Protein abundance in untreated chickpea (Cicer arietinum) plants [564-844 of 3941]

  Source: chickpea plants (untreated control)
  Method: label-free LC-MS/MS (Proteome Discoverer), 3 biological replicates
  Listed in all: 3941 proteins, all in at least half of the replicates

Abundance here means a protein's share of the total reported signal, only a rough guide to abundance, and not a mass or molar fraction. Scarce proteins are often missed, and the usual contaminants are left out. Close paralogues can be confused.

  LOC101506895 dihydrolipoyl dehydrogenase 1, chloroplastic [A0A1S2YQ32] | 0.037%
  LOC101496247 ras-related protein Rab7 [A0A1S2YNB7] | 0.037%
  LOC101504834 Vesicle-fusing ATPase [A0A1S2YHW5] | 0.037%
  LOC101514314 40S ribosomal protein S8 [A0A1S2YUQ9] | 0.037%
  LOC101496561 L-ascorbate peroxidase [A0A1S2YK22] | 0.037%
  LOC101491076 Purple acid phosphatase [A0A1S2YQQ3] | 0.037%
  LOC101506593 Proteasome subunit beta [A0A1S2Z0Q2] | 0.037%
  LOC101511429 cell division cycle protein 48 homolog [A0A1S2Y2P5] | 0.036%
  CAMKK3 mitogen-activated protein kinase kinase 2 [A0A1S2YPL2] | 0.036%
  LOC101500239 probable glucan 1,3-alpha-glucosidase [A0A1S2YCV8] | 0.036%
  LOC101496513 DNA damage-repair/toleration protein DRT102 [A0A1S2XUE7] | 0.036%
  LOC101496134 aromatic aminotransferase ISS1 [A0A1S2YM50] | 0.036%
  LOC101515012 probable voltage-gated potassium channel subunit beta [A0A1S2Y2I6] | 0.036%
  LOC101511133 reactive Intermediate Deaminase A, chloroplastic isoform X2 [A0A1S2Y6A4] | 0.036%
  LOC101514750 Peptidylprolyl isomerase [A0A1S2XNH8] | 0.036%
  LOC101502770 carbamoyl-phosphate synthase small chain, chloroplastic [A0A1S2YCR0] | 0.036%
  LOC101489113 Methionine S-methyltransferase [A0A1S2XAY2] | 0.036%
  LOC101491096 putative 12-oxophytodienoate reductase 11 [A0A1S2YX83] | 0.036%
  LOC101494865 40S ribosomal protein S7 [A0A1S2Z0M6] | 0.035%
  UGT71S1 Glycosyltransferase [A0A067XVB9] | 0.035%
  LOC101510720 beta-glucosidase [A0A1S3E8Q6] | 0.035%
  LOC101514388 protein TOC75, chloroplastic [A0A1S2YMU2] | 0.035%
  LOC101501931 heat shock cognate 70 kDa protein 2 [A0A1S2YJT8] | 0.035%
  LOC101497095 5-methyltetrahydropteroyltriglutamate--homocysteine S-methyltransferase [A0A1S2YAN9] | 0.035%
  LOC101508742 GrpE protein homolog [A0A1S2XSG5] | 0.035%
  LOC101488982 [Acyl-carrier-protein] S-malonyltransferase [A0A1S2Y6U0] | 0.035%
  LOC101503080 ER membrane protein complex subunit 1 [A0A1S2Y8T1] | 0.035%
  LOC101511256 dnaJ protein homolog [A0A1S2YKQ1] | 0.035%
  LOC101510229 Uncharacterized protein LOC101510229 [A0A1S2XTS0] | 0.035%
  LOC101491699 non-cyanogenic beta-glucosidase-like [A0A1S2YN42] | 0.035%
  LOC101502908 40S ribosomal protein S25 [A0A1S2XG39] | 0.035%
  LOC101511073 Chitinase [A0A1S2YSZ0] | 0.035%
  LOC101513225 glyoxylate/succinic semialdehyde reductase 1 [A0A1S2YVU0] | 0.035%
  LOC101492504 50S ribosomal protein L5, chloroplastic [A0A1S2XS90] | 0.035%
  LOC101499693 probable 26S proteasome non-ATPase regulatory subunit 3 [A0A1S2Y9C6] | 0.035%
  LOC101495617 probable fructokinase-6, chloroplastic [A0A1S2XM78] | 0.035%
  LOC101488516 Dihydrolipoamide acetyltransferase component of pyruvate dehydrogenase complex [A0A1S2XY31] | 0.034%
  LOC101509615 glutamate synthase [A0A1S3E5J5] | 0.034%
  LOC101488763 Uncharacterized protein LOC101488763 [A0A1S2Y8N0] | 0.034%
  LOC101504278 nuclear transport factor 2B-like [A0A1S2YB98] | 0.034%
  CYP cytochrome P450 monooxygenase [A0A3Q7K733] | 0.034%
  LOC101501243 CBS domain-containing protein CBSX3, mitochondrial isoform X1 [A0A1S2XM30] | 0.034%
  LOC101507930 betaine aldehyde dehydrogenase 1, chloroplastic-like [A0A1S2YBP2] | 0.034%
  LOC101494559 Magnesium-protoporphyrin IX monomethyl ester (oxidative) cyclase [A0A3Q7K7L0] | 0.034%
  LOC101512810 OMPdecase [A0A1S2Z3M4] | 0.034%
  LOC101509571 Dihydrolipoyllysine-residue succinyltransferase [A0A3Q7K7X4] | 0.034%
  LOC101515781 60S ribosomal protein L6-3-like [A0A1S2YFF1] | 0.034%
  LOC101493856 selenium-binding protein 2-like [A0A1S2YCQ6] | 0.034%
  LOC101490273 Phosphoglucomutase (alpha-D-glucose-1,6-bisphosphate-dependent) [A0A1S2XYQ5] | 0.034%
  LOC101511776 60S acidic ribosomal protein P1 [A0A1S2YDT8] | 0.034%
  LOC101508471 gamma carbonic anhydrase-like 2, mitochondrial [A0A1S2YER8] | 0.034%
  LOC101509508 Pyruvate kinase [A0A1S2XXR3] | 0.034%
  LOC101501622 40S ribosomal protein S13 [A0A1S2YLD5] | 0.034%
  LOC101491729 Proteasome subunit beta [A0A3Q7K852] | 0.033%
  LOC101490164 protein SGT1 homolog [A0A1S2Z814] | 0.033%
  LOC101508530 Methenyltetrahydrofolate cyclohydrolase [A0A1S2XTS8] | 0.033%
  LOC101510920 histidine--tRNA ligase, cytoplasmic [A0A1S2Y2D5] | 0.033%
  LOC101510538 cytochrome b5 [A0A1S2YVK5] | 0.033%
  LOC101499527 ubiquitin-conjugating enzyme E2 35 [A0A1S2XJ79] | 0.033%
  LOC101501918 Malic enzyme [A0A1S2Y8M4] | 0.033%
  LOC101490310 Methylmalonate-semialdehyde dehydrogenase (CoA acylating) [A0A1S2YI90] | 0.033%
  LOC101514856 Small ubiquitin-related modifier [A0A1S3DZE5] | 0.033%
  LOC101496685 Pyruvate decarboxylase [A0A1S2XBX5] | 0.033%
  LOC101505889 Eukaryotic translation initiation factor 3 subunit L [A0A1S2Y8S7] | 0.033%
  LOC101514545 UDP-sulfoquinovose synthase, chloroplastic [A0A1S2XRL4] | 0.033%
  LOC101497175 ureidoglycolate hydrolase [A0A1S2XW02] | 0.033%
  LOC101510985 protein HGV2 [A0A1S3EFC6] | 0.033%
  LOC101504783 40S ribosomal protein S26 [A0A1S2XTL7] | 0.032%
  LOC101512631 ATP synthase delta chain, chloroplastic [A0A1S2Z694] | 0.032%
  LOC101505503 Dirigent protein [A0A1S2YWX7] | 0.032%
  LOC101506978 photosystem II 22 kDa protein, chloroplastic [A0A1S2YBQ2] | 0.032%
  LOC101503211 omega-amidase, chloroplastic [A0A1S2Y9C9] | 0.032%
  LOC101515028 monodehydroascorbate reductase, chloroplastic/mitochondrial [A0A1S2YEL3] | 0.032%
  LOC101493321 protein TIC 40, chloroplastic [A0A1S2Y720] | 0.032%
  LOC101513329 protein TIC110, chloroplastic [A0A1S2XKI0] | 0.032%
  LOC101513123 Methyltransferase [A0A1S2YZK2] | 0.032%
  LOC101505846 NADH-cytochrome b5 reductase [A0A1S2XR68] | 0.032%
  LOC101497000 malonate--CoA ligase-like [A0A1S2YM65] | 0.032%
  LOC101493754 Isocitrate dehydrogenase [A0A1S2Y9P7] | 0.032%
  LOC101499254 Glutathione transferase [A0A1S2XYP2] | 0.032%
  LOC101492751 26S proteasome non-ATPase regulatory subunit 6 homolog [A0A1S2Z6B2] | 0.032%
  LOC101490524 V-type proton ATPase subunit a [A0A1S2YNG8] | 0.032%
  LOC101488787 Uncharacterized protein LOC101488787 [A0A1S2YKQ9] | 0.032%
  LOC101493689 V-type proton ATPase subunit [A0A1S2XIP5] | 0.032%
  LOC101507035 60S ribosomal protein L13 [A0A1S2YZI2] | 0.032%
  LOC101503284 FAM10 family protein At4g22670 [A0A1S2Z667] | 0.032%
  LOC101508579 Ferredoxin [A0A1S2XBN8] | 0.032%
  LOC101492356 eukaryotic translation initiation factor [A0A1S2YP56] | 0.032%
  LOC101494095 methyl-CpG-binding domain-containing protein 11 isoform X1 [A0A1S2YMH3] | 0.032%
  LOC101496192 ABC transporter C family member 4 [A0A1S2XXF5] | 0.032%
  LOC101506489 Thioredoxin reductase [A0A1S2YZA7] | 0.031%
  LOC101489914 Lysine--tRNA ligase [A0A1S2XSS7] | 0.031%
  LOC101505466 ATP phosphoribosyltransferase [A0A1S2X9A1] | 0.031%
  LOC101501028 60S ribosomal protein L31-like [A0A1S2Z119] | 0.031%
  LOC101504895 chloroplast stem-loop binding protein of 41 kDa b, chloroplastic [A0A1S2XU19] | 0.031%
  LOC101511521 Cytochrome b-c1 complex subunit Rieske, mitochondrial [A0A1S2XSV8] | 0.031%
  LOC101491368 3-hydroxyisobutyryl-CoA hydrolase-like protein 3, mitochondrial isoform X2 [A0A1S2YEV8] | 0.031%
  LOC101492419 UDP-glucuronic acid decarboxylase 2 [A0A1S2XXE5] | 0.031%
  LOC101503639 glutathione S-transferase DHAR3, chloroplastic isoform X2 [A0A1S3E887] | 0.031%
  LOC101513506 Delta-aminolevulinic acid dehydratase [A0A1S2YDA2] | 0.031%
  LOC101504472 Uncharacterized protein LOC101504472 [A0A1S2XWM2] | 0.031%
  LOC101503824 nodal modulator 1 [A0A1S2XTS9] | 0.031%
  LOC101496920 Uncharacterized oxidoreductase At4g09670-like [A0A1S2XIK8] | 0.031%
  LOC101495952 ERBB-3 BINDING PROTEIN 1 [A0A1S2XRH3] | 0.031%
  LOC101512629 Peptidyl-prolyl cis-trans isomerase [A0A1S2XX49] | 0.031%
  LOC101493335 Asparagine--tRNA ligase [A0A1S2YF32] | 0.031%
  LOC101492501 methylecgonone reductase-like [A0A1S2Z1J6] | 0.031%
  LOC101506463 DEAD-box ATP-dependent RNA helicase 30-like [A0A1S3ED54] | 0.031%
  CYP73 trans-cinnamate 4-monooxygenase [A0A1S2X8P2] | 0.031%
  LOC101490583 Succinate--CoA ligase [A0A1S2Z578] | 0.031%
  LOC101494897 protein transport protein Sec24-like At4g32640 [A0A1S2XZX9] | 0.031%
  LOC101492070 mitochondrial outer membrane protein porin of 36 kDa [A0A1S2Z469] | 0.031%
  LOC101512694 Acetylornithine transaminase [A0A1S2XNX1] | 0.031%
  LOC101514998 RGG repeats nuclear RNA binding protein A-like [A0A1S2Z5B7] | 0.03%
  aco 1-aminocyclopropane-1-carboxylate oxidase 5-like [Q84L58] | 0.03%
  LOC101505367 3-isopropylmalate dehydratase small subunit 3-like [A0A1S2YME6] | 0.03%
  LOC101501356 GDP-mannose 3,5-epimerase 2 [A0A1S2XUG0] | 0.03%
  LOC101515358 UDP-glucose:glycoprotein glucosyltransferase [A0A1S3DYT4] | 0.03%
  LOC101513875 aldehyde dehydrogenase family 2 member C4 [A0A1S3EG04] | 0.03%
  LOC101492264 Acetyltransferase component of pyruvate dehydrogenase complex [A0A1S2YV53] | 0.03%
  LOC101492096 Deoxyuridine 5'-triphosphate nucleotidohydrolase [A0A1S2Y744] | 0.03%
  LOC101507141 Threonyl-tRNA synthetase [A0A1S2XK38] | 0.03%
  LOC101504388 actin-interacting protein 1-2 [A0A1S2YEZ6] | 0.03%
  LOC101502185 protein DJ-1 homolog B [A0A1S2XJ89] | 0.03%
  LOC101494097 probable glutathione S-transferase [A0A1S2YMX2] | 0.03%
  LOC101493141 Pyruvate dehydrogenase E1 component subunit alpha [A0A1S2XL24] | 0.03%
  LOC101497276 leucine aminopeptidase 1-like [A0A1S2Z415] | 0.03%
  LOC101497574 Glucose-6-phosphate isomerase [A0A1S2XJU8] | 0.03%
  LOC101502173 cell division cycle protein 48 homolog [A0A1S2XEL7] | 0.03%
  LOC101507444 glycine-rich RNA-binding, abscisic acid-inducible protein-like [A0A1S2YND7] | 0.03%
  LOC101491089 trifunctional UDP-glucose 4,6-dehydratase/UDP-4-keto-6-deoxy-D-glucose 3,5-epimerase/UDP-4-keto-L-rhamnose-reductase RHM1-like [A0A1S2YU53] | 0.03%
  LOC101507874 3-dehydroquinate synthase, chloroplastic [A0A1S2YZ05] | 0.03%
  LOC101505183 Dirigent protein [A0A1S2YWX8] | 0.03%
  LOC101512359 Malic enzyme [A0A1S2YUH5] | 0.029%
  LOC101500242 60S acidic ribosomal protein P3-like [A0A1S2YFQ0] | 0.029%
  LOC101492159 Uncharacterized protein LOC101492159 [A0A1S2XPZ6] | 0.029%
  LOC101511971 Phospho-2-dehydro-3-deoxyheptonate aldolase [A0A1S2Z6X5] | 0.029%
  LOC101510013 60S ribosomal protein L4 [A0A1S2YZB9] | 0.029%
  LOC105851862 Methyltransferase [A0A1S3E259] | 0.029%
  LOC101506872 6-phosphogluconate dehydrogenase, decarboxylating [A0A1S2YEI9] | 0.029%
  LOC101496459 cytochrome b5 [A0A1S2YLK1] | 0.029%
  LOC101506912 Transmembrane 9 superfamily member [A0A1S2YV16] | 0.029%
  LOC101489993 probable phenylalanine--tRNA ligase beta subunit [A0A1S2YR47] | 0.029%
  LOC101503725 rhodanese-like domain-containing protein 4, chloroplastic [A0A1S2Z7G2] | 0.029%
  LOC101492359 peroxiredoxin Q, chloroplastic isoform X2 [A0A1S2YPS0] | 0.029%
  LOC101512561 protein STRICTOSIDINE SYNTHASE-LIKE 3-like [A0A1S2YL19] | 0.029%
  LOC101508840 glutathione S-transferase L3 [A0A1S2XSM5] | 0.029%
  LOC101510517 Fatty acyl-CoA reductase [A0A1S2XG61] | 0.029%
  LOC101509805 basic leucine zipper and W2 domain-containing protein 2 [A0A1S2XRJ4] | 0.029%
  LOC101512653 luminal-binding protein [A0A1S2YEC3] | 0.028%
  LOC101492251 Threonine synthase [A0A1S2XBR1] | 0.028%
  LOC101492990 lysM domain-containing GPI-anchored protein 1-like [A0A1S2Y7D6] | 0.028%
  LOC101494404 probable glutathione S-transferase [A0A1S2YMT4] | 0.028%
  LOC101496231 Malate dehydrogenase [A0A1S2YHI3] | 0.028%
  LOC101497139 60S ribosomal protein L28-2-like [A0A1S2YV03] | 0.028%
  LOC101502439 membrane steroid-binding protein 1-like [A0A1S2Z624] | 0.028%
  LOC101506767 60S ribosomal protein L32-1 [A0A1S2YGV5] | 0.028%
  LOC101504216 Glyceraldehyde-3-phosphate dehydrogenase [A0A1S2XFW9] | 0.028%
  LOC101510729 Beta-adaptin-like protein [A0A1S2YJY2] | 0.028%
  LOC101511579 UPF0160 protein C27H6.8 [A0A1S2YLJ2] | 0.028%
  LOC101493281 Aldose 1-epimerase [A0A1S2Z0A6] | 0.028%
  LOC101512074 isoliquiritigenin 2'-O-methyltransferase-like [A0A1S2Z843] | 0.028%
  LOC101505628 heat shock protein 90-6, mitochondrial [A0A1S2XMF6] | 0.028%
  LOC101488883 alcohol dehydrogenase 1 [A0A1S2YBZ6] | 0.028%
  LOC101510205 Annexin [A0A1S2YWG7] | 0.028%
  XTH1 Xyloglucan endotransglucosylase/hydrolase [O65734] | 0.028%
  LOC101503806 4-hydroxyphenylpyruvate dioxygenase [A0A1S2XN93] | 0.027%
  LOC101512490 Tyrosyl-tRNA synthetase [A0A1S2Z2I2] | 0.027%
  LOC101498877 Alpha-L-fucosidase [A0A1S2XEL1] | 0.027%
  LOC101496862 glycerate dehydrogenase [A0A1S2Y1W0] | 0.027%
  LOC101510866 V-type proton ATPase subunit E-like [A0A1S2YXJ9] | 0.027%
  LOC101490158 Chorismate synthase [A0A1S2XXY1] | 0.027%
  LOC101514621 Uncharacterized protein LOC101514621 [A0A1S2YPQ5] | 0.027%
  LOC101494652 ubiquitin domain-containing protein DSK2a-like isoform X1 [A0A1S2YZ84] | 0.027%
  LOC101505413 Inosine-5'-monophosphate dehydrogenase [A0A1S2XT07] | 0.027%
  LOC101505528 chloroplast stem-loop binding protein of 41 kDa a, chloroplastic [A0A1S2XVJ4] | 0.027%
  LOC101497281 nuclear pore complex protein NUP205 isoform X1 [A0A1S2Z4Y8] | 0.027%
  LOC101493590 probable carboxylesterase 8 [A0A1S2YW88] | 0.027%
  LOC101502187 Glucose-6-phosphate isomerase [A0A1S2XHA3] | 0.027%
  LOC101500819 dihydropyrimidine dehydrogenase (NADP(+)), chloroplastic [A0A1S2Z0C6] | 0.027%
  LOC101502271 Histidinol dehydrogenase, chloroplastic [A0A1S2XAT1] | 0.027%
  LOC101489340 stress-response A/B barrel domain-containing protein HS1 isoform X1 [A0A1S2YPR3] | 0.027%
  LOC101492705 Succinate dehydrogenase [ubiquinone] iron-sulfur subunit, mitochondrial [A0A1S2XGB7] | 0.027%
  LOC101496823 heme-binding protein 2-like [A0A1S2YWK0] | 0.027%
  LOC101514765 Acetyl-CoA carboxytransferase [A0A1S2Z3T0] | 0.027%
  LOC101509645 Chlorophyll a-b binding protein, chloroplastic [A0A1S2XB94] | 0.026%
  LOC101489624 N-acyl-L-amino-acid amidohydrolase [A0A1S2Y3T8] | 0.026%
  LOC101490186 Ferredoxin [A0A1S2YFV1] | 0.026%
  LOC101496067 Phosphomannomutase [A0A1S3E206] | 0.026%
  LOC101512403 isoliquiritigenin 2'-O-methyltransferase-like [A0A1S2Z846] | 0.026%
  LOC101511247 Eukaryotic translation initiation factor 3 subunit F [A0A1S2YET9] | 0.026%
  LOC101490607 Proteasome subunit alpha type [A0A1S2Y687] | 0.026%
  LOC101500464 3-phosphoshikimate 1-carboxyvinyltransferase [A0A1S2YLL6] | 0.026%
  LOC101491233 ACT domain-containing protein ACR12 [A0A1S2Y019] | 0.026%
  LOC101515355 ras GTPase-activating protein-binding protein 2 isoform X1 [A0A1S2YJA1] | 0.026%
  LOC101505292 acetylornithine deacetylase [A0A1S2YY53] | 0.026%
  LOC101497630 very-long-chain 3-oxoacyl-CoA reductase 1-like [A0A1S2YCJ9] | 0.026%
  LOC101506382 Glutamate dehydrogenase [A0A1S2XR07] | 0.026%
  LOC101498557 Malic enzyme [A0A1S2YW31] | 0.026%
  LOC101503819 calcium-transporting ATPase 4, endoplasmic reticulum-type-like [A0A1S2XSL0] | 0.026%
  LOC101491898 heat shock 70 kDa protein, mitochondrial [A0A1S2YI93] | 0.026%
  LOC101500433 protein fluG [A0A1S2Y255] | 0.026%
  LOC101491753 Nucleoside diphosphate kinase [A0A1S2Z6C4] | 0.026%
  LOC101505206 RAN GTPase-activating protein 1 [A0A1S2XVP4] | 0.026%
  LOC101502652 V-type proton ATPase subunit G [A0A1S2Y2M5] | 0.026%
  LOC101514195 Sulfurtransferase [A0A1S2XFZ3] | 0.026%
  LOC101511190 SKP1-like protein [A0A3Q7K7M8] | 0.026%
  LOC101504350 Allene-oxide cyclase [A0A1S2Z3D3] | 0.025%
  LOC101504377 probable cinnamyl alcohol dehydrogenase 6 [A0A1S2Y6G2] | 0.025%
  LOC101503934 Mitochondrial Rho GTPase [A0A1S2XYM9] | 0.025%
  LOC101504734 thylakoid lumenal 16.5 kDa protein, chloroplastic [A0A1S2YQU7] | 0.025%
  LOC101489656 pyridoxal 5'-phosphate synthase subunit PDX1.3 [A0A1S2XC21] | 0.025%
  LOC101496985 Aspartokinase [A0A1S2YH01] | 0.025%
  LOC101490218 60S ribosomal protein L27a-2 [A0A1S2YTI0] | 0.025%
  LOC101515288 Peptidylprolyl isomerase [A0A1S2YUQ8] | 0.025%
  GRX glutaredoxin [A0A3Q7K7R0] | 0.025%
  LOC101504090 ADP,ATP carrier protein 3, mitochondrial [A0A1S2YJ61] | 0.025%
  LOC101513780 50S ribosomal protein L4, chloroplastic [A0A1S2Z5B3] | 0.025%
  LOC101492783 10 kDa chaperonin, mitochondrial [A0A1S2YIG4] | 0.025%
  LOC101497839 Pyruvate dehydrogenase E1 component subunit alpha [A0A1S2XUU3] | 0.025%
  LOC101501521 quinone oxidoreductase PIG3-like [A0A1S2XBK8] | 0.025%
  LOC101493413 putative ABA/WDS induced protein [A0A3Q7K7T5] | 0.025%
  LOC101515750 60S acidic ribosomal protein P1-2-like [A0A1S2Z4H3] | 0.025%
  LOC101495305 Ribosomal protein [A0A1S2Z256] | 0.025%
  LOC101491597 26S proteasome regulatory subunit RPN11 [A0A1S2X9Z7] | 0.024%
  LOC101512639 far upstream element-binding protein 1-like [A0A1S2Y5N0] | 0.024%
  LOC101512904 Cysteine proteinase inhibitor [A0A1S2YWL5] | 0.024%
  LOC101514431 vestitone reductase isoform X2 [A0A1S2XPQ3] | 0.024%
  LOC101513914 cytochrome P450 77A3-like [A0A1S2XXQ7] | 0.024%
  LOC101510505 chloroplast envelope quinone oxidoreductase homolog [A0A1S2YL16] | 0.024%
  LOC101503415 photosystem I reaction center subunit N, chloroplastic [A0A1S2YE48] | 0.024%
  LOC101491773 DNA damage-inducible protein 1 [A0A1S2Y6J9] | 0.024%
  LOC101501224 brefeldin A-inhibited guanine nucleotide-exchange protein 5 [A0A1S2YPU7] | 0.024%
  LOC101512651 40S ribosomal protein S16-like [A0A1S2YDR2] | 0.024%
  LOC101490016 ABC transporter E family member 2 [A0A1S2YZE0] | 0.024%
  LOC101505166 UDP-glycosyltransferase 79B30-like [A0A1S2XDD2] | 0.024%
  LOC101513648 isocitrate dehydrogenase [A0A1S2YSZ5] | 0.024%
  LOC101502229 fasciclin-like arabinogalactan protein 1 [A0A1S2Z6W2] | 0.024%
  LOC101489467 Phosphopyruvate hydratase [A0A1S2XF28] | 0.024%
  LOC101508714 outer plastidial membrane protein porin-like [A0A1S2XJZ3] | 0.024%
  LOC101511136 L-ascorbate oxidase [A0A1S2YBP8] | 0.024%
  LOC101501070 5'-methylthioadenosine/S-adenosylhomocysteine nucleosidase 2-like [A0A1S2Y7P4] | 0.024%
  LOC101505391 Peptidylprolyl isomerase [A0A1S2XH40] | 0.024%
  LOC101497674 Acetohydroxy-acid synthase small subunit [A0A1S2XIZ2] | 0.024%
  LOC101505058 methyl-CpG-binding domain-containing protein 11-like [A0A1S2YQU2] | 0.024%
  LOC101507987 3-hydroxy-3-methylglutaryl coenzyme A synthase [A0A1S2YXQ6] | 0.024%
  LOC101494319 poly(U)-specific endoribonuclease-B [A0A1S2YS37] | 0.024%
  LOC101515404 Diaminopimelate epimerase [A0A1S2XPI4] | 0.024%
  LOC101499194 Glycerol kinase [A0A1S2YMB1] | 0.024%
  LOC101507484 cell division protein FtsZ homolog 2-1, chloroplastic-like [A0A1S2XT71] | 0.024%
  LOC101497892 Importin subunit alpha [A0A1S2XDU8] | 0.024%
  LOC101495934 Glucose-6-phosphate 1-dehydrogenase [A0A1S2XHT7] | 0.024%
  LOC101500626 Amylomaltase [A0A1S2XTD7] | 0.024%
  LOC101498169 60S ribosomal protein L35 [A0A1S2Y0G0] | 0.024%
  LOC101513398 Phosphotransferase [A0A1S2YE53] | 0.024%
  LOC101509923 rubisco accumulation factor 1.1, chloroplastic [A0A1S2XXP0] | 0.024%
  LOC101496061 heat shock cognate 70 kDa protein 2-like [A0A1S2XNN9] | 0.024%
  LOC101514692 alpha-soluble NSF attachment protein 2 isoform X1 [A0A1S2Y7C2] | 0.024%
  LOC101514278 ribosome-binding factor PSRP1, chloroplastic [A0A1S2YCD8] | 0.024%
  LOC101497262 Cysteine proteinase inhibitor [A0A1S3EHI2] | 0.024%
  LOC101495888 Uncharacterized protein LOC101495888 [A0A1S2Y608] | 0.023%
  LOC101506878 lysM domain-containing GPI-anchored protein 2 [A0A3Q7Y244] | 0.023%
  LOC101510610 26S proteasome non-ATPase regulatory subunit 7 homolog A [A0A1S2YDH7] | 0.023%
  LOC101495461 Coatomer subunit gamma [A0A1S2Y9J5] | 0.023%
  LOC101498552 14-3-3-like protein D [A0A1S2XIH3] | 0.023%
  LOC101497519 spliceosome-associated protein 130 A [A0A1S2Y0D9] | 0.023%
  LOC101500746 Chalcone-flavonone isomerase family protein [A0A1S2Y294] | 0.023%
  LOC101509387 GTP-binding protein SAR1A-like [A0A1S2XW14] | 0.023%
  LOC101497550 farnesyl pyrophosphate synthase 1 [A0A1S2XCZ0] | 0.023%
  LOC101511348 26S proteasome non-ATPase regulatory subunit 12 homolog A-like [A0A1S2Y987] | 0.023%
  LOC101498996 universal stress protein PHOS32 [A0A1S2YU54] | 0.023%
  LOC101514042 Transmembrane 9 superfamily member [A0A1S2Y946] | 0.023%
  LOC101510056 Chlorophyll a-b binding protein, chloroplastic [A0A1S2Y7N2] | 0.023%
  LOC101497864 Methyltransferase [A0A1S2Y613] | 0.023%
  LOC101506306 Methyltransferase [A0A1S2Y1J2] | 0.023%
  LOC101510464 50S ribosomal protein L13, chloroplastic [A0A1S2Z6P3] | 0.023%
  LOC101512458 (S)-2-hydroxy-acid oxidase [A0A1S2XFS9] | 0.023%
  LOC101506446 Isoleucyl-tRNA synthetase [A0A1S2YJS6] | 0.023%
  LOC101495891 1-aminocyclopropane-1-carboxylate oxidase [A0A1S2YB16] | 0.022%
  LOC101508558 probable leucine-rich repeat receptor-like protein kinase At1g35710 [A0A1S2Y5H8] | 0.022%
  LOC101513621 aquaporin PIP2-7 [A0A1S2YK40] | 0.022%